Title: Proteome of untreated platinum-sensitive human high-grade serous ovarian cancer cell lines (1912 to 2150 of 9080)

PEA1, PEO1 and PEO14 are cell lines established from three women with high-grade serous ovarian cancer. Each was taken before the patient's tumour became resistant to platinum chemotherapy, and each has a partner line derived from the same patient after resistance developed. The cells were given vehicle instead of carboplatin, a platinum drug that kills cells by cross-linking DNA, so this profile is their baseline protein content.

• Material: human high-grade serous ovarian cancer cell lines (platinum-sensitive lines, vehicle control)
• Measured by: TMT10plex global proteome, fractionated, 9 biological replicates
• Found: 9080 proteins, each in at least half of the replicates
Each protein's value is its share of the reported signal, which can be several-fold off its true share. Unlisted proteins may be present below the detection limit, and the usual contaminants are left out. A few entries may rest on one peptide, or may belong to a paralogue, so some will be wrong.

TTF2 (Transcription termination factor 2): 150 ppm; ARHGEF10 (Rho guanine nucleotide exchange factor 10): 150 ppm; RBM17 (Splicing factor 45): 150 ppm; PLIN2 (Perilipin-2): 150 ppm; MTIF2 (Translation initiation factor IF-2, mitochondrial): 150 ppm; EMG1 (Ribosomal RNA small subunit methyltransferase NEP1): 150 ppm; SRPRB (Signal recognition particle receptor subunit beta): 150 ppm; ARHGDIB (Rho GDP-dissociation inhibitor 2): 150 ppm.
CDK5 (Cyclin-dependent kinase 5): 150 ppm; SEPTIN10 (Septin-10): 150 ppm; WDR70 (WD repeat-containing protein 70): 150 ppm; RPS21 (Small ribosomal subunit protein eS21): 150 ppm; TBC1D4 (TBC1 domain family member 4): 150 ppm; MRPL12 (Large ribosomal subunit protein bL12m): 150 ppm; STAG1 (Cohesin subunit SA-1): 150 ppm; FBXL18 (F-box/LRR-repeat protein 18): 150 ppm.
SFSWAP (Splicing factor, suppressor of white-apricot homolog): 150 ppm; USP39 (Ubiquitin carboxyl-terminal hydrolase 39): 150 ppm; MED24 (Mediator of RNA polymerase II transcription subunit 24): 150 ppm; C6orf132 (Uncharacterized protein C6orf132): 150 ppm; ZMPSTE24 (CAAX prenyl protease 1 homolog): 150 ppm; TBC1D15 (TBC1 domain family member 15): 150 ppm; ORC3 (Origin recognition complex subunit 3): 150 ppm; MED14 (Mediator of RNA polymerase II transcription subunit 14): 150 ppm.
ANP32E (Acidic leucine-rich nuclear phosphoprotein 32 family member E): 150 ppm; KIF14 (Kinesin-like protein KIF14): 150 ppm; CCDC22 (Coiled-coil domain-containing protein 22): 150 ppm; CDK6 (Cyclin-dependent kinase 6): 150 ppm; STAM (Signal transducing adapter molecule 1): 150 ppm; QSER1 (Glutamine and serine-rich protein 1): 150 ppm; HIP1 (Huntingtin-interacting protein 1): 150 ppm; RAB14 (Ras-related protein Rab-14): 150 ppm.
TFIP11 (Tuftelin-interacting protein 11): 150 ppm; NUDT21 (Cleavage and polyadenylation specificity factor subunit 5): 150 ppm; ECE1 (Endothelin-converting enzyme 1): 150 ppm; OGFOD1 (Prolyl 3-hydroxylase OGFOD1): 150 ppm; CWC22 (Pre-mRNA-splicing factor CWC22 homolog): 150 ppm; FXR2 (RNA-binding protein FXR2): 150 ppm; AAMP (Angio-associated migratory cell protein): 150 ppm; KIDINS220 (Kinase D-interacting substrate of 220 kDa): 150 ppm.
SDHB (Succinate dehydrogenase [ubiquinone] iron-sulfur subunit, mitochondrial): 150 ppm; RBM27 (RNA-binding protein 27): 150 ppm; SPARC (SPARC): 150 ppm; DYNC1LI2 (Cytoplasmic dynein 1 light intermediate chain 2): 150 ppm; TBK1 (Serine/threonine-protein kinase TBK1): 150 ppm; HDAC1 (Histone deacetylase 1): 150 ppm; GSTK1 (Glutathione S-transferase kappa 1): 150 ppm; RPL24 (Large ribosomal subunit protein eL24): 150 ppm.
MYL6B (Myosin light chain 6B): 150 ppm; AIMP2 (Aminoacyl tRNA synthase complex-interacting multifunctional protein 2): 150 ppm; EHHADH (Peroxisomal bifunctional enzyme): 150 ppm; LACTB2 (Endoribonuclease LACTB2): 150 ppm; RPL37A (Large ribosomal subunit protein eL43): 150 ppm; PRKCD (Protein kinase C delta type): 150 ppm; RBBP7 (Histone-binding protein RBBP7): 150 ppm; SIPA1L3 (Signal-induced proliferation-associated 1-like protein 3): 150 ppm.
TCAF1 (TRPM8 channel-associated factor 1): 150 ppm; EED (Polycomb protein EED): 150 ppm; RAB1B (Ras-related protein Rab-1B): 150 ppm; MRPL3 (Large ribosomal subunit protein uL3m): 150 ppm; REXO2 (Oligoribonuclease, mitochondrial): 150 ppm; NUDT9 (ADP-ribose pyrophosphatase, mitochondrial): 150 ppm; NMI (N-myc-interactor): 150 ppm; ALDH16A1 (Aldehyde dehydrogenase family 16 member A1): 150 ppm.
UBA3 (NEDD8-activating enzyme E1 catalytic subunit): 150 ppm; CHMP4B (Charged multivesicular body protein 4b): 150 ppm; ACOT7 (Cytosolic acyl coenzyme A thioester hydrolase): 150 ppm; SRSF11 (Serine/arginine-rich splicing factor 11): 140 ppm; KIFC1 (Kinesin-like protein KIFC1): 140 ppm; UBE4B (Ubiquitin conjugation factor E4 B): 140 ppm; AKAP1 (A-kinase anchor protein 1, mitochondrial): 140 ppm; COL4A2 (Collagen alpha-2(IV) chain): 140 ppm.
ZNHIT6 (Box C/D snoRNA protein 1): 140 ppm; PPP2CA (Serine/threonine-protein phosphatase 2A catalytic subunit alpha isoform): 140 ppm; TACC3 (Transforming acidic coiled-coil-containing protein 3): 140 ppm; SRRM1 (Serine/arginine repetitive matrix protein 1): 140 ppm; NHLRC2 (NHL repeat-containing protein 2): 140 ppm; TFAM (Transcription factor A, mitochondrial): 140 ppm; YAP1 (Transcriptional coactivator YAP1): 140 ppm; PUS1 (Pseudouridylate synthase 1 homolog): 140 ppm.
WDR11 (WD repeat-containing protein 11): 140 ppm; USP28 (Ubiquitin carboxyl-terminal hydrolase 28): 140 ppm; SBNO1 (Protein strawberry notch homolog 1): 140 ppm; TRIM16 (Tripartite motif-containing protein 16): 140 ppm; KIF13B (Kinesin-like protein KIF13B): 140 ppm; STUB1 (E3 ubiquitin-protein ligase CHIP): 140 ppm; GMFB (Glia maturation factor beta): 140 ppm; COG3 (Conserved oligomeric Golgi complex subunit 3): 140 ppm.
TBC1D5 (TBC1 domain family member 5): 140 ppm; ARFIP1 (Arfaptin-1): 140 ppm; NEDD4 (E3 ubiquitin-protein ligase NEDD4): 140 ppm; THOC3 (THO complex subunit 3): 140 ppm; TIMM50 (Mitochondrial import inner membrane translocase subunit TIM50): 140 ppm; RIGI (Antiviral innate immune response receptor RIG-I): 140 ppm; PPP1R18 (Phostensin): 140 ppm; CCDC86 (Coiled-coil domain-containing protein 86): 140 ppm.
CCDC88A (Girdin): 140 ppm; ERLIN1 (Erlin-1): 140 ppm; NAE1 (NEDD8-activating enzyme E1 regulatory subunit): 140 ppm; TSN (Translin): 140 ppm; DYNC2H1 (Cytoplasmic dynein 2 heavy chain 1): 140 ppm; MTCL1 (Microtubule cross-linking factor 1): 140 ppm; CCDC6 (Coiled-coil domain-containing protein 6): 140 ppm; ATP6V1B2 (V-type proton ATPase subunit B, brain isoform): 140 ppm.
RPS8 (Small ribosomal subunit protein eS8): 140 ppm; FNIP1 (E9PCH4_HUMAN Folliculin-interacting protein 1): 140 ppm; VPS45 (Vacuolar protein sorting-associated protein 45): 140 ppm; HTATIP2 (Protein HTATIP2): 140 ppm; HDGFL2 (Hepatoma-derived growth factor-related protein 2): 140 ppm; ARIH1 (E3 ubiquitin-protein ligase ARIH1): 140 ppm; NT5C3A (Cytosolic 5'-nucleotidase 3A): 140 ppm; DIAPH2 (Protein diaphanous homolog 2): 140 ppm.
CLCC1 (Chloride channel CLIC-like protein 1): 140 ppm; ADRM1 (Proteasomal ubiquitin receptor ADRM1): 140 ppm; CSK (Tyrosine-protein kinase CSK): 140 ppm; SAP18 (Histone deacetylase complex subunit SAP18): 140 ppm; OGFR (Opioid growth factor receptor): 140 ppm; SUCLA2 (Succinate--CoA ligase [ADP-forming] subunit beta, mitochondrial): 140 ppm; NPC2 (NPC intracellular cholesterol transporter 2): 140 ppm; ABCC1 (Multidrug resistance-associated protein 1): 140 ppm.
POGZ (Pogo transposable element with ZNF domain): 140 ppm; GGCT (Gamma-glutamylcyclotransferase): 140 ppm; RFC1 (Replication factor C subunit 1): 140 ppm; INA (Alpha-internexin): 140 ppm; ACSF2 (Medium-chain acyl-CoA ligase ACSF2, mitochondrial): 140 ppm; EHMT2 (Histone-lysine N-methyltransferase EHMT2): 140 ppm; HSD17B12 (Very-long-chain 3-oxoacyl-CoA reductase): 140 ppm; SMU1 (WD40 repeat-containing protein SMU1): 140 ppm.
WDR6 (tRNA (34-2'-O)-methyltransferase regulator WDR6): 140 ppm; CDK12 (Cyclin-dependent kinase 12): 140 ppm; RBM8A (RNA-binding protein 8A): 140 ppm; UBE2Z (Ubiquitin-conjugating enzyme E2 Z): 140 ppm; TP53 (Cellular tumor antigen p53): 140 ppm; SRM (Spermidine synthase): 140 ppm; GOLGA5 (Golgin subfamily A member 5): 140 ppm; CMAS (N-acylneuraminate cytidylyltransferase): 140 ppm.
TXNDC9 (Thioredoxin domain-containing protein 9): 140 ppm; IRGQ (Immunity-related GTPase family Q protein): 140 ppm; SETD3 (Actin-histidine N-methyltransferase): 140 ppm; DYNLL1 (Dynein light chain 1, cytoplasmic): 140 ppm; LNPEP (Leucyl-cystinyl aminopeptidase): 140 ppm; DCAF13 (DDB1- and CUL4-associated factor 13): 140 ppm; RPS14 (Small ribosomal subunit protein uS11): 140 ppm; ZNF598 (E3 ubiquitin-protein ligase ZNF598): 140 ppm.
STK39 (STE20/SPS1-related proline-alanine-rich protein kinase): 140 ppm; RB1CC1 (RB1-inducible coiled-coil protein 1): 140 ppm; HEATR3 (HEAT repeat-containing protein 3): 140 ppm; POLR3B (DNA-directed RNA polymerase III subunit RPC2): 140 ppm; MAN2B1 (Lysosomal alpha-mannosidase): 140 ppm; NAGK (N-acetyl-D-glucosamine kinase): 140 ppm; MAPK1 (Mitogen-activated protein kinase 1): 140 ppm; CDK4 (Cyclin-dependent kinase 4): 140 ppm.
RCL1 (RNA 3'-terminal phosphate cyclase-like protein): 140 ppm; TP53I3 (Quinone oxidoreductase PIG3): 140 ppm; ECH1 (Delta(3,5)-Delta(2,4)-dienoyl-CoA isomerase, mitochondrial): 140 ppm; ELOB (Elongin-B): 140 ppm; EHBP1L1 (EH domain-binding protein 1-like protein 1): 140 ppm; ITPA (Inosine triphosphate pyrophosphatase): 140 ppm; PRKAR2A (cAMP-dependent protein kinase type II-alpha regulatory subunit): 140 ppm; DDX51 (ATP-dependent RNA helicase DDX51): 140 ppm.
ACADM (Medium-chain specific acyl-CoA dehydrogenase, mitochondrial): 140 ppm; RHOB (Rho-related GTP-binding protein RhoB): 140 ppm; YWHAH (14-3-3 protein eta): 140 ppm; WWC2 (Protein WWC2): 140 ppm; TASOR2 (Protein TASOR 2): 140 ppm; PDHA1 (Pyruvate dehydrogenase E1 component subunit alpha, somatic form, mitochondrial): 140 ppm; PRXL2A (Peroxiredoxin-like 2A): 140 ppm; PACS1 (Phosphofurin acidic cluster sorting protein 1): 140 ppm.
IWS1 (Protein IWS1 homolog): 140 ppm; LRPAP1 (Alpha-2-macroglobulin receptor-associated protein): 140 ppm; ZC3H7A (Zinc finger CCCH domain-containing protein 7A): 140 ppm; PRCC (Proline-rich protein PRCC): 140 ppm; EHBP1 (EH domain-binding protein 1): 140 ppm; SRBD1 (S1 RNA-binding domain-containing protein 1): 140 ppm; RPF2 (Ribosome production factor 2 homolog): 140 ppm; PC (Pyruvate carboxylase, mitochondrial): 140 ppm.
PALS2 (Protein PALS2): 140 ppm; PREB (Guanine nucleotide-exchange factor SEC12): 140 ppm; PPAN (Suppressor of SWI4 1 homolog): 140 ppm; MED23 (Mediator of RNA polymerase II transcription subunit 23): 140 ppm; RPL22 (Large ribosomal subunit protein eL22): 140 ppm; PGRMC1 (Membrane-associated progesterone receptor component 1): 140 ppm; TWF2 (Twinfilin-2): 140 ppm; ANXA7 (Annexin A7): 140 ppm.
NDUFA10 (NADH dehydrogenase [ubiquinone] 1 alpha subcomplex subunit 10, mitochondrial): 140 ppm; SPECC1 (Cytospin-B): 140 ppm; IRS2 (Insulin receptor substrate 2): 140 ppm; ITGB3 (Integrin beta-3): 140 ppm; TRMT2A (tRNA (uracil-5-)-methyltransferase homolog A): 140 ppm; GTF3C5 (General transcription factor 3C polypeptide 5): 140 ppm; DPP9 (Dipeptidyl peptidase 9): 140 ppm; RAE1 (mRNA export factor RAE1): 140 ppm.
MTCH2 (Mitochondrial carrier homolog 2): 140 ppm; TRIM29 (Tripartite motif-containing protein 29): 140 ppm; EMSY (BRCA2-interacting transcriptional repressor EMSY): 140 ppm; TEX2 (Testis-expressed protein 2): 140 ppm; LARP4 (La-related protein 4): 140 ppm; GOPC (Golgi-associated PDZ and coiled-coil motif-containing protein): 140 ppm; ARMC8 (Armadillo repeat-containing protein 8): 140 ppm; SPAG5 (Sperm-associated antigen 5): 140 ppm.
STK4 (Serine/threonine-protein kinase 4): 140 ppm; FASTKD2 (FAST kinase domain-containing protein 2, mitochondrial): 140 ppm; SEPTIN11 (Septin-11): 140 ppm; PPWD1 (Peptidylprolyl isomerase domain and WD repeat-containing protein 1): 140 ppm; BUB3 (Mitotic checkpoint protein BUB3): 140 ppm; BLVRB (Flavin reductase (NADPH)): 140 ppm; PTBP3 (Polypyrimidine tract-binding protein 3): 140 ppm; PURA (Transcriptional activator protein Pur-alpha): 140 ppm.
MASTL (Serine/threonine-protein kinase greatwall): 140 ppm; SKIC8 (Superkiller complex protein 8): 140 ppm; GNA11 (Guanine nucleotide-binding protein subunit alpha-11): 140 ppm; GTF2E1 (General transcription factor IIE subunit 1): 140 ppm; PHLDB2 (Pleckstrin homology-like domain family B member 2): 140 ppm; LARP7 (La-related protein 7): 140 ppm; RAB35 (Ras-related protein Rab-35): 140 ppm; F11R (Junctional adhesion molecule A): 140 ppm.
EPHB2 (Ephrin type-B receptor 2): 140 ppm; SRSF9 (Serine/arginine-rich splicing factor 9): 140 ppm; VPS4A (Vacuolar protein sorting-associated protein 4A): 140 ppm; COX4I1 (Cytochrome c oxidase subunit 4 isoform 1, mitochondrial): 130 ppm; VPS16 (Vacuolar protein sorting-associated protein 16 homolog): 130 ppm; RAB2B (Ras-related protein Rab-2B): 130 ppm; DDX49 (Probable ATP-dependent RNA helicase DDX49): 130 ppm; SPEN (Msx2-interacting protein): 130 ppm.
FARSA (Phenylalanine--tRNA ligase alpha subunit): 130 ppm; EFL1 (Elongation factor-like GTPase 1): 130 ppm; CAPN7 (Calpain-7): 130 ppm; COA7 (Cytochrome c oxidase assembly factor 7): 130 ppm; NOA1 (Nitric oxide-associated protein 1): 130 ppm; ILKAP (Integrin-linked kinase-associated serine/threonine phosphatase 2C): 130 ppm; MFN2 (Mitofusin-2): 130 ppm; ARPC5 (Actin-related protein 2/3 complex subunit 5): 130 ppm.
RFC4 (Replication factor C subunit 4): 130 ppm; ITPR2 (Inositol 1,4,5-trisphosphate-gated calcium channel ITPR2): 130 ppm; RICTOR (Rapamycin-insensitive companion of mTOR): 130 ppm; DDX50 (ATP-dependent RNA helicase DDX50): 130 ppm; SEC24D (Protein transport protein Sec24D): 130 ppm; ILVBL (2-hydroxyacyl-CoA lyase 2): 130 ppm; ACBD3 (Golgi resident protein GCP60): 130 ppm.